## Rattus norvegicus Merlin (Nf2) [Q63648]

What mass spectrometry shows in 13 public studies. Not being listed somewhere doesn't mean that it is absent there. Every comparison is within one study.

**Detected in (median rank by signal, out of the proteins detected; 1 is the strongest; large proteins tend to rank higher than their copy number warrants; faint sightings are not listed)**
* INS-1E cells; rank 1800 of 10000 (1 study)
* PC12 cells; rank 1100 of 1900 (1 study)
* lateral septum; rank 2100 of 3800 (1 study)
* R28 cells; rank 2700 of 4200 (1 study)
* spinal cord; rank 3300 of 6000 (2 studies, 2800 to 3800)
* neurointermediate lobe of pituitary; rank 3900 of 7400 (2 studies, 3100 to 4700)
* hippocampus; rank 3900 of 7300 (2 studies, 3700 to 4200)
* heart; rank 3800 of 6700 (1 study)
* bone marrow mesenchymal stromal cells; rank 5000 of 7300 (1 study)

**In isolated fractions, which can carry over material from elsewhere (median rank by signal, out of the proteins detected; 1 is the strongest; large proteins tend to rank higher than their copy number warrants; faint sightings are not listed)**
* INS-1E cells, membranes; rank 1700 of 9300 (1 study)
* INS-1E cells, nucleus; rank 1900 of 9300 (1 study)
* INS-1E cells, cytoplasm; rank 1800 of 6800 (1 study)

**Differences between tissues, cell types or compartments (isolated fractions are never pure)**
* testis vs liver, both fresh frozen [Rattus norvegicus]: quantified only in liver frozen (n=4)